## BIG – Auxin transport protein BIG in Oryza sativa

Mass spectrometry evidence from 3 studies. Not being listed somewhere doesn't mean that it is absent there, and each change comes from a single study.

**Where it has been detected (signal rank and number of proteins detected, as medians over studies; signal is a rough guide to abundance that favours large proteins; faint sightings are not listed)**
- cultured cells — rank 30 of 1900 (1 study)
- seed — rank 1100 of 6000 (1 study)
- leaf — rank 2000 of 7700 (2 studies, 1400 to 2600)